At3g16200 (DNA-directed RNA polymerase subunit beta), Arabidopsis thaliana

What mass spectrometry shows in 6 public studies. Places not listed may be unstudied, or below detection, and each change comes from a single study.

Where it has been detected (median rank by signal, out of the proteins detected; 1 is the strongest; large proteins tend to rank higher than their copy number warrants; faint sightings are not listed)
- mature pollen; #2400 of 3700 (1 study)
- whole plant; #4300 of 10000 (1 study)
- seed; #4400 of 7800 (1 study)

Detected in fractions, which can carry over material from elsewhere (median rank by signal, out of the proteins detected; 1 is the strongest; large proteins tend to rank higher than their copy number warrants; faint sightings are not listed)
- seed, polysomes; #510 of 5300 (1 study)
- seed, monosomes; #1100 of 6300 (1 study)

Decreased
- imbibed (48 h) vs after-ripened seeds, monosomal fraction [seeds of Arabidopsis thaliana accession Cvi-0]: 5.5× (n=3)
- Cvi-0 vs Col-0, imbibed seeds, polysomal fraction [seeds of Arabidopsis thaliana accession Cvi-0 vs seeds of Arabidopsis thaliana accession Col-0]: 1.9× (n=3)
- 24 h white light vs 0 h (etiolated) [whole seedlings of Arabidopsis thaliana Col-0 grown 3 days in the dark]: 2.9× (n=3)
- 72 h white light vs 0 h (etiolated) [whole seedlings of Arabidopsis thaliana Col-0 grown 3 days in the dark]: 8.6× (n=3)
- 96 h white light vs 0 h (etiolated) [whole seedlings of Arabidopsis thaliana Col-0 grown 3 days in the dark]: 13× (n=3)

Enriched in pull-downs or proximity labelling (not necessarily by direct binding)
- CASP1-TurboID vs plasma membrane TurboID (SYP122) [streptavidin pull-downs from roots of Arabidopsis thaliana seedlings fed biotin]: 8.9× (n=3)